vha-12 V-type proton ATPase subunit B 1 in Caenorhabditis elegans

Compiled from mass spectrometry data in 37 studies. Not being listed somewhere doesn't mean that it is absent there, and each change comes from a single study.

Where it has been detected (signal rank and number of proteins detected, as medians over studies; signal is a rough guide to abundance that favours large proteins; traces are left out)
  intestine: rank 22 of 2100 (1 study)
  gravid adult: rank 28 of 3400 (1 study)
  whole body (Caenorhabditis elegans with Salmonella enterica): rank 12 of 320 (1 study)
  larva: rank 52 of 3300 (1 study)
  dauer larva: rank 57 of 3100 (1 study)
  whole body: rank 59 of 3300 (10 studies, middle half 26 to 120)
  whole animal: rank 85 of 4300 (5 studies, 20 to 220)
  whole organism: rank 90 of 3800 (7 studies, 58 to 180)
  L4 larva: rank 92 of 3800 (2 studies, 53 to 130)
  whole worm: rank 60 of 1400 (1 study)
  adult worm: rank 76 of 2100 (1 study)
  young adult: rank 100 of 3000 (4 studies, 55 to 310)
  embryo: rank 220 of 1900 (1 study)
  gonad: rank 480 of 2500 (1 study)
  germline: rank 310 of 720 (1 study)

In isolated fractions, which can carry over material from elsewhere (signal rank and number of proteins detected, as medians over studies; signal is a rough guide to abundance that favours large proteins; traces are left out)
  whole-animal lysate, soluble fraction: rank 19 of 4000 (1 study)
  whole-animal lysate, insoluble fraction: rank 35 of 2700 (1 study)
  whole animal, insoluble fraction: rank 74 of 3900 (1 study)
  L4 larva, mitochondria: rank 180 of 5900 (1 study)
  larva, soluble fraction: rank 81 of 790 (1 study)
  whole animal, polysomes: rank 160 of 2900 (1 study)

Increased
  added Sip1 vs no added chaperone, in insoluble fraction of lysate from non-synchronized hsp-17 deletion Caenorhabditis elegans heated at 37 °C: 1.5-fold (n=4)

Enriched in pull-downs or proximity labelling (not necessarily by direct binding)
  telomeric DNA (TTAGGC)n pull-down vs control DNA (AGGTCA)n pull-down, in biotinylated DNA pull-downs from nuclear-enriched extracts of gravid adult Caenorhabditis elegans: 2.5-fold (n=8, technical repeats)

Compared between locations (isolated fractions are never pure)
  gonad vs intestine, single-worm tissue, in Caenorhabditis elegans: 25-fold lower (n=6)
  gonad vs intestine, tissue pooled from five worms, in Caenorhabditis elegans: 49-fold lower (n=4)
  gonad vs intestine, in Caenorhabditis elegans: 38-fold lower (n=3)

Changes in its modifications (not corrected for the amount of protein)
  K14 ubiquitination (diGly remnant on lysine) (Q19626): rpn-6 RNAi vs empty-vector RNAi, in whole day-5 adult Caenorhabditis elegans worms: 1.7-fold higher (n=3)